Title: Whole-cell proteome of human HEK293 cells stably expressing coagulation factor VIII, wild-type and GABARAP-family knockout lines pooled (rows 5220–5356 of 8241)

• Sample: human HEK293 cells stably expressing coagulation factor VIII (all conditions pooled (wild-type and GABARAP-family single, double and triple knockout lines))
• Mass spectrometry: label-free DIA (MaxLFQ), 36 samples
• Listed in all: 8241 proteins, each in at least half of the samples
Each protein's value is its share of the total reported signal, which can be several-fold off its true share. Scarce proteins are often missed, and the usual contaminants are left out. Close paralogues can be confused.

{"rank": 5220, "symbol": "TMEM245", "protein_name": "Transmembrane protein 245", "share (ppm)": 13, "found_in": "36/36"}
{"rank": 5221, "symbol": "PLEKHF2", "protein_name": "Pleckstrin homology domain-containing family F member 2", "share (ppm)": 13, "found_in": "36/36"}
{"rank": 5222, "symbol": "ZCCHC7", "protein_name": "Zinc finger CCHC domain-containing protein 7", "share (ppm)": 13, "found_in": "36/36"}
{"rank": 5223, "symbol": "ATF1", "protein_name": "Cyclic AMP-dependent transcription factor ATF-1", "share (ppm)": 13, "found_in": "36/36"}
{"rank": 5224, "symbol": "HPS3", "protein_name": "BLOC-2 complex member HPS3", "share (ppm)": 13, "found_in": "36/36"}
{"rank": 5225, "symbol": "GHDC", "protein_name": "GH3 domain-containing protein", "share (ppm)": 13, "found_in": "36/36"}
{"rank": 5226, "symbol": "USE1", "protein_name": "Vesicle transport protein USE1", "share (ppm)": 13, "found_in": "36/36"}
{"rank": 5227, "symbol": "MBLAC2", "protein_name": "Acyl-coenzyme A thioesterase MBLAC2", "share (ppm)": 13, "found_in": "36/36"}
{"rank": 5228, "symbol": "CACUL1", "protein_name": "CDK2-associated and cullin domain-containing protein 1", "share (ppm)": 13, "found_in": "36/36"}
{"rank": 5229, "symbol": "HMGN1", "protein_name": "Non-histone chromosomal protein HMG-14", "share (ppm)": 13, "found_in": "36/36"}
{"rank": 5230, "symbol": "PKNOX1", "protein_name": "Homeobox protein PKNOX1", "share (ppm)": 13, "found_in": "36/36"}
{"rank": 5231, "symbol": "ITPR2", "protein_name": "Inositol 1,4,5-trisphosphate-gated calcium channel ITPR2", "share (ppm)": 13, "found_in": "36/36"}
{"rank": 5232, "symbol": "RNF14", "protein_name": "E3 ubiquitin-protein ligase RNF14", "share (ppm)": 13, "found_in": "36/36"}
{"rank": 5233, "symbol": "TRIM32", "protein_name": "E3 ubiquitin-protein ligase TRIM32", "share (ppm)": 13, "found_in": "36/36"}
{"rank": 5234, "symbol": "DCUN1D4", "protein_name": "DCN1-like protein 4", "share (ppm)": 13, "found_in": "36/36"}
{"rank": 5235, "symbol": "TOMM40L", "protein_name": "Mitochondrial import receptor subunit TOM40B", "share (ppm)": 13, "found_in": "36/36"}
{"rank": 5236, "symbol": "MGA", "protein_name": "MAX gene-associated protein", "share (ppm)": 13, "found_in": "36/36"}
{"rank": 5237, "symbol": "SORT1", "protein_name": "Sortilin", "share (ppm)": 13, "found_in": "36/36"}
{"rank": 5238, "symbol": "ALKBH4", "protein_name": "Alpha-ketoglutarate-dependent dioxygenase alkB homolog 4", "share (ppm)": 13, "found_in": "36/36"}
{"rank": 5239, "symbol": "PPP1R9B", "protein_name": "Neurabin-2", "share (ppm)": 12, "found_in": "36/36"}
{"rank": 5240, "symbol": "USP46", "protein_name": "Ubiquitin carboxyl-terminal hydrolase 46", "share (ppm)": 12, "found_in": "36/36"}
{"rank": 5241, "symbol": "HEATR5B", "protein_name": "HEAT repeat-containing protein 5B", "share (ppm)": 12, "found_in": "36/36"}
{"rank": 5242, "symbol": "CCDC85C", "protein_name": "Coiled-coil domain-containing protein 85C", "share (ppm)": 12, "found_in": "36/36"}
{"rank": 5243, "symbol": "EPN2", "protein_name": "Epsin-2", "share (ppm)": 12, "found_in": "36/36"}
{"rank": 5244, "symbol": "STAG1", "protein_name": "Cohesin subunit SA-1", "share (ppm)": 12, "found_in": "36/36"}
{"rank": 5245, "symbol": "SQLE", "protein_name": "Squalene monooxygenase", "share (ppm)": 12, "found_in": "36/36"}
{"rank": 5246, "symbol": "PATZ1", "protein_name": "POZ-, AT hook-, and zinc finger-containing protein 1", "share (ppm)": 12, "found_in": "36/36"}
{"rank": 5247, "symbol": "PBLD", "protein_name": "Phenazine biosynthesis-like domain-containing protein", "share (ppm)": 12, "found_in": "35/36"}
{"rank": 5248, "symbol": "SLC35F6", "protein_name": "Solute carrier family 35 member F6", "share (ppm)": 12, "found_in": "36/36"}
{"rank": 5249, "symbol": "GPR50", "protein_name": "Melatonin-related receptor", "share (ppm)": 12, "found_in": "32/36"}
{"rank": 5250, "symbol": "POLR2M", "protein_name": "DNA-directed RNA polymerase II subunit GRINL1A", "share (ppm)": 12, "found_in": "36/36"}
{"rank": 5251, "symbol": "TBC1D2B", "protein_name": "TBC1 domain family member 2B", "share (ppm)": 12, "found_in": "36/36"}
{"rank": 5252, "symbol": "PANK2", "protein_name": "Pantothenate kinase 2, mitochondrial", "share (ppm)": 12, "found_in": "36/36"}
{"rank": 5253, "symbol": "EID2", "protein_name": "EP300-interacting inhibitor of differentiation 2", "share (ppm)": 12, "found_in": "21/36"}
{"rank": 5254, "symbol": "HSF1", "protein_name": "Heat shock factor protein 1", "share (ppm)": 12, "found_in": "36/36"}
{"rank": 5255, "symbol": "UNC119", "protein_name": "Protein unc-119 homolog A", "share (ppm)": 12, "found_in": "36/36"}
{"rank": 5256, "symbol": "PDLIM2", "protein_name": "PDZ and LIM domain protein 2", "share (ppm)": 12, "found_in": "36/36"}
{"rank": 5257, "symbol": "BBS4", "protein_name": "BBSome complex member BBS4", "share (ppm)": 12, "found_in": "36/36"}
{"rank": 5258, "symbol": "TRIM11", "protein_name": "E3 ubiquitin-protein ligase TRIM11", "share (ppm)": 12, "found_in": "36/36"}
{"rank": 5259, "symbol": "SH3BGRL2", "protein_name": "SH3 domain-binding glutamic acid-rich-like protein 2", "share (ppm)": 12, "found_in": "36/36"}
{"rank": 5260, "symbol": "CBX4", "protein_name": "E3 SUMO-protein ligase CBX4", "share (ppm)": 12, "found_in": "36/36"}
{"rank": 5261, "symbol": "RAD51AP1", "protein_name": "RAD51-associated protein 1", "share (ppm)": 12, "found_in": "36/36"}
{"rank": 5262, "symbol": "IGSF3", "protein_name": "Immunoglobulin superfamily member 3", "share (ppm)": 12, "found_in": "36/36"}
{"rank": 5263, "symbol": "COX20", "protein_name": "Cytochrome c oxidase assembly protein COX20, mitochondrial", "share (ppm)": 12, "found_in": "36/36"}
{"rank": 5264, "symbol": "RALGAPA2", "protein_name": "Ral GTPase-activating protein subunit alpha-2", "share (ppm)": 12, "found_in": "36/36"}
{"rank": 5265, "symbol": "ZHX2", "protein_name": "Zinc fingers and homeoboxes protein 2", "share (ppm)": 12, "found_in": "36/36"}
{"rank": 5266, "symbol": "EFR3A", "protein_name": "Protein EFR3 homolog A", "share (ppm)": 12, "found_in": "36/36"}
{"rank": 5267, "symbol": "RDH10", "protein_name": "Retinol dehydrogenase 10", "share (ppm)": 12, "found_in": "36/36"}
{"rank": 5268, "symbol": "OTUD5", "protein_name": "OTU domain-containing protein 5", "share (ppm)": 12, "found_in": "36/36"}
{"rank": 5269, "symbol": "METTL2A", "protein_name": "tRNA N(3)-cytidine methyltransferase METTL2A", "share (ppm)": 12, "found_in": "36/36"}
{"rank": 5270, "symbol": "GRK3", "protein_name": "G protein-coupled receptor kinase 3", "share (ppm)": 12, "found_in": "34/36"}
{"rank": 5271, "symbol": "VEZF1", "protein_name": "Vascular endothelial zinc finger 1", "share (ppm)": 12, "found_in": "36/36"}
{"rank": 5272, "symbol": "CHKA", "protein_name": "Choline kinase alpha", "share (ppm)": 12, "found_in": "36/36"}
{"rank": 5273, "symbol": "DMXL1", "protein_name": "DmX-like protein 1", "share (ppm)": 12, "found_in": "36/36"}
{"rank": 5274, "symbol": "GOLM2", "protein_name": "Protein GOLM2", "share (ppm)": 12, "found_in": "36/36"}
{"rank": 5275, "symbol": "RNF13", "protein_name": "E3 ubiquitin-protein ligase RNF13", "share (ppm)": 12, "found_in": "36/36"}
{"rank": 5276, "symbol": "MID1IP1", "protein_name": "Mid1-interacting protein 1", "share (ppm)": 12, "found_in": "36/36"}
{"rank": 5277, "symbol": "PHYHD1", "protein_name": "Phytanoyl-CoA dioxygenase domain-containing protein 1", "share (ppm)": 12, "found_in": "36/36"}
{"rank": 5278, "symbol": "OFD1", "protein_name": "Centriole and centriolar satellite protein OFD1", "share (ppm)": 12, "found_in": "36/36"}
{"rank": 5279, "symbol": "ZFAND6", "protein_name": "AN1-type zinc finger protein 6", "share (ppm)": 12, "found_in": "36/36"}
{"rank": 5280, "symbol": "POU3F2", "protein_name": "POU domain, class 3, transcription factor 2", "share (ppm)": 12, "found_in": "36/36"}
{"rank": 5281, "symbol": "TAF4", "protein_name": "Transcription initiation factor TFIID subunit 4", "share (ppm)": 12, "found_in": "36/36"}
{"rank": 5282, "symbol": "CSPG4", "protein_name": "Chondroitin sulfate proteoglycan 4", "share (ppm)": 12, "found_in": "36/36"}
{"rank": 5283, "symbol": "WDSUB1", "protein_name": "WD repeat, SAM and U-box domain-containing protein 1", "share (ppm)": 12, "found_in": "36/36"}
{"rank": 5284, "symbol": "NUDT16L1", "protein_name": "Tudor-interacting repair regulator protein", "share (ppm)": 12, "found_in": "36/36"}
{"rank": 5285, "symbol": "PEMT", "protein_name": "Phosphatidylethanolamine N-methyltransferase", "share (ppm)": 12, "found_in": "36/36"}
{"rank": 5286, "symbol": "UBP1", "protein_name": "Upstream-binding protein 1", "share (ppm)": 12, "found_in": "36/36"}
{"rank": 5287, "symbol": "DPH7", "protein_name": "Diphthine methyltransferase", "share (ppm)": 12, "found_in": "36/36"}
{"rank": 5288, "symbol": "NSD2", "protein_name": "Histone-lysine N-methyltransferase NSD2", "share (ppm)": 12, "found_in": "36/36"}
{"rank": 5289, "symbol": "DCP2", "protein_name": "m7GpppN-mRNA hydrolase", "share (ppm)": 12, "found_in": "36/36"}
{"rank": 5290, "symbol": "WDR74", "protein_name": "WD repeat-containing protein 74", "share (ppm)": 12, "found_in": "35/36"}
{"rank": 5291, "symbol": "LPCAT2", "protein_name": "Lysophosphatidylcholine acyltransferase 2", "share (ppm)": 12, "found_in": "36/36"}
{"rank": 5292, "symbol": "PAPOLG", "protein_name": "Poly(A) polymerase gamma", "share (ppm)": 12, "found_in": "36/36"}
{"rank": 5293, "symbol": "GALT", "protein_name": "Galactose-1-phosphate uridylyltransferase", "share (ppm)": 12, "found_in": "36/36"}
{"rank": 5294, "symbol": "RBSN", "protein_name": "Rabenosyn-5", "share (ppm)": 12, "found_in": "36/36"}
{"rank": 5295, "symbol": "ZCCHC9", "protein_name": "Zinc finger CCHC domain-containing protein 9", "share (ppm)": 12, "found_in": "36/36"}
{"rank": 5296, "symbol": "HERC1", "protein_name": "Probable E3 ubiquitin-protein ligase HERC1", "share (ppm)": 12, "found_in": "36/36"}
{"rank": 5297, "symbol": "FAM185A", "protein_name": "Protein FAM185A", "share (ppm)": 12, "found_in": "36/36"}
{"rank": 5298, "symbol": "PRORP", "protein_name": "Mitochondrial ribonuclease P catalytic subunit", "share (ppm)": 12, "found_in": "36/36"}
{"rank": 5299, "symbol": "SAC3D1", "protein_name": "SAC3 domain-containing protein 1", "share (ppm)": 12, "found_in": "36/36"}
{"rank": 5300, "symbol": "GGPS1", "protein_name": "Geranylgeranyl pyrophosphate synthase", "share (ppm)": 12, "found_in": "36/36"}
{"rank": 5301, "symbol": "SUOX", "protein_name": "Sulfite oxidase, mitochondrial", "share (ppm)": 12, "found_in": "36/36"}
{"rank": 5302, "symbol": "AGAP1", "protein_name": "Arf-GAP with GTPase, ANK repeat and PH domain-containing protein 1", "share (ppm)": 12, "found_in": "36/36"}
{"rank": 5303, "symbol": "TPPP", "protein_name": "Tubulin polymerization-promoting protein", "share (ppm)": 12, "found_in": "36/36"}
{"rank": 5304, "symbol": "GNG2", "protein_name": "Guanine nucleotide-binding protein G(I)/G(S)/G(O) subunit gamma-2", "share (ppm)": 12, "found_in": "36/36"}
{"rank": 5305, "symbol": "CRTC1", "protein_name": "CREB-regulated transcription coactivator 1", "share (ppm)": 12, "found_in": "36/36"}
{"rank": 5306, "symbol": "SIK3", "protein_name": "Serine/threonine-protein kinase SIK3", "share (ppm)": 12, "found_in": "36/36"}
{"rank": 5307, "symbol": "FKBP14", "protein_name": "Peptidyl-prolyl cis-trans isomerase FKBP14", "share (ppm)": 12, "found_in": "36/36"}
{"rank": 5308, "symbol": "ZFAND1", "protein_name": "AN1-type zinc finger protein 1", "share (ppm)": 12, "found_in": "36/36"}
{"rank": 5309, "symbol": "PRKD3", "protein_name": "Serine/threonine-protein kinase D3", "share (ppm)": 12, "found_in": "36/36"}
{"rank": 5310, "symbol": "CFAP36", "protein_name": "Cilia- and flagella-associated protein 36", "share (ppm)": 12, "found_in": "36/36"}
{"rank": 5311, "symbol": "NSMCE3", "protein_name": "Non-structural maintenance of chromosomes element 3 homolog", "share (ppm)": 12, "found_in": "36/36"}
{"rank": 5312, "symbol": "MED10", "protein_name": "Mediator of RNA polymerase II transcription subunit 10", "share (ppm)": 12, "found_in": "36/36"}
{"rank": 5313, "symbol": "IKZF5", "protein_name": "Zinc finger protein Pegasus", "share (ppm)": 12, "found_in": "36/36"}
{"rank": 5314, "symbol": "SH2B1", "protein_name": "SH2B adapter protein 1", "share (ppm)": 12, "found_in": "36/36"}
{"rank": 5315, "symbol": "CLK1", "protein_name": "Dual specificity protein kinase CLK1", "share (ppm)": 12, "found_in": "36/36"}
{"rank": 5316, "symbol": "CDK8", "protein_name": "Cyclin-dependent kinase 8", "share (ppm)": 12, "found_in": "36/36"}
{"rank": 5317, "symbol": "MEF2D", "protein_name": "Myocyte-specific enhancer factor 2D", "share (ppm)": 12, "found_in": "36/36"}
{"rank": 5318, "symbol": "PLEKHA1", "protein_name": "Pleckstrin homology domain-containing family A member 1", "share (ppm)": 12, "found_in": "36/36"}
{"rank": 5319, "symbol": "CNPY3", "protein_name": "Protein canopy homolog 3", "share (ppm)": 12, "found_in": "36/36"}
{"rank": 5320, "symbol": "RAP2C", "protein_name": "Ras-related protein Rap-2c", "share (ppm)": 12, "found_in": "36/36"}
{"rank": 5321, "symbol": "LACTB", "protein_name": "Serine beta-lactamase-like protein LACTB, mitochondrial", "share (ppm)": 12, "found_in": "36/36"}
{"rank": 5322, "symbol": "ZBTB11", "protein_name": "Zinc finger and BTB domain-containing protein 11", "share (ppm)": 12, "found_in": "36/36"}
{"rank": 5323, "symbol": "R3HCC1", "protein_name": "R3H and coiled-coil domain-containing protein 1", "share (ppm)": 12, "found_in": "36/36"}
{"rank": 5324, "symbol": "GLDC", "protein_name": "Glycine dehydrogenase (decarboxylating), mitochondrial", "share (ppm)": 12, "found_in": "34/36"}
{"rank": 5325, "symbol": "HTATIP2", "protein_name": "Protein HTATIP2", "share (ppm)": 12, "found_in": "36/36"}
{"rank": 5326, "symbol": "ALX4", "protein_name": "Homeobox protein aristaless-like 4", "share (ppm)": 12, "found_in": "36/36"}
{"rank": 5327, "symbol": "STK33", "protein_name": "Serine/threonine-protein kinase 33", "share (ppm)": 12, "found_in": "36/36"}
{"rank": 5328, "symbol": "ASPM", "protein_name": "Abnormal spindle-like microcephaly-associated protein", "share (ppm)": 12, "found_in": "36/36"}
{"rank": 5329, "symbol": "KIDINS220", "protein_name": "Kinase D-interacting substrate of 220 kDa", "share (ppm)": 12, "found_in": "36/36"}
{"rank": 5330, "symbol": "VARS2", "protein_name": "Valine--tRNA ligase, mitochondrial", "share (ppm)": 12, "found_in": "36/36"}
{"rank": 5331, "symbol": "BLOC1S5", "protein_name": "Biogenesis of lysosome-related organelles complex 1 subunit 5", "share (ppm)": 12, "found_in": "36/36"}
{"rank": 5332, "symbol": "NKIRAS2", "protein_name": "NF-kappa-B inhibitor-interacting Ras-like protein 2", "share (ppm)": 12, "found_in": "36/36"}
{"rank": 5333, "symbol": "SIX4", "protein_name": "Homeobox protein SIX4", "share (ppm)": 12, "found_in": "36/36"}
{"rank": 5334, "symbol": "CNN2", "protein_name": "Calponin-2", "share (ppm)": 12, "found_in": "36/36"}
{"rank": 5335, "symbol": "RETREG2", "protein_name": "Reticulophagy regulator 2", "share (ppm)": 12, "found_in": "36/36"}
{"rank": 5336, "symbol": "UBL7", "protein_name": "Ubiquitin-like protein 7", "share (ppm)": 12, "found_in": "36/36"}
{"rank": 5337, "symbol": "NFKBIA", "protein_name": "NF-kappa-B inhibitor alpha", "share (ppm)": 12, "found_in": "36/36"}
{"rank": 5338, "symbol": "KIAA0319L", "protein_name": "Dyslexia-associated protein KIAA0319-like protein", "share (ppm)": 12, "found_in": "36/36"}
{"rank": 5339, "symbol": "ATP11A", "protein_name": "Phospholipid-transporting ATPase IH", "share (ppm)": 12, "found_in": "36/36"}
{"rank": 5340, "symbol": "CHMP6", "protein_name": "Charged multivesicular body protein 6", "share (ppm)": 12, "found_in": "36/36"}
{"rank": 5341, "symbol": "MELK", "protein_name": "Maternal embryonic leucine zipper kinase", "share (ppm)": 12, "found_in": "36/36"}
{"rank": 5342, "symbol": "SIPA1L1", "protein_name": "Signal-induced proliferation-associated 1-like protein 1", "share (ppm)": 12, "found_in": "36/36"}
{"rank": 5343, "symbol": "CLK3", "protein_name": "Dual specificity protein kinase CLK3", "share (ppm)": 12, "found_in": "36/36"}
{"rank": 5344, "symbol": "LDAH", "protein_name": "Lipid droplet-associated hydrolase", "share (ppm)": 12, "found_in": "36/36"}
{"rank": 5345, "symbol": "ING3", "protein_name": "Inhibitor of growth protein 3", "share (ppm)": 12, "found_in": "36/36"}
{"rank": 5346, "symbol": "DSN1", "protein_name": "Kinetochore-associated protein DSN1 homolog", "share (ppm)": 12, "found_in": "36/36"}
{"rank": 5347, "symbol": "CDH2", "protein_name": "Cadherin-2", "share (ppm)": 12, "found_in": "36/36"}
{"rank": 5348, "symbol": "AVEN", "protein_name": "Cell death regulator Aven", "share (ppm)": 12, "found_in": "36/36"}
{"rank": 5349, "symbol": "ZBTB24", "protein_name": "Zinc finger and BTB domain-containing protein 24", "share (ppm)": 12, "found_in": "36/36"}
{"rank": 5350, "symbol": "KHDC4", "protein_name": "KH homology domain-containing protein 4", "share (ppm)": 12, "found_in": "36/36"}
{"rank": 5351, "symbol": "EDEM3", "protein_name": "ER degradation-enhancing alpha-mannosidase-like protein 3", "share (ppm)": 12, "found_in": "36/36"}
{"rank": 5352, "symbol": "NDRG2", "protein_name": "Protein NDRG2", "share (ppm)": 12, "found_in": "36/36"}
{"rank": 5353, "symbol": "PI4K2A", "protein_name": "Phosphatidylinositol 4-kinase type 2-alpha", "share (ppm)": 12, "found_in": "36/36"}
{"rank": 5354, "symbol": "CA13", "protein_name": "Carbonic anhydrase 13", "share (ppm)": 12, "found_in": "36/36"}
{"rank": 5355, "symbol": "SMC6", "protein_name": "Structural maintenance of chromosomes protein 6", "share (ppm)": 12, "found_in": "36/36"}
{"rank": 5356, "symbol": "PNMA2", "protein_name": "Paraneoplastic antigen Ma2", "share (ppm)": 12, "found_in": "36/36"}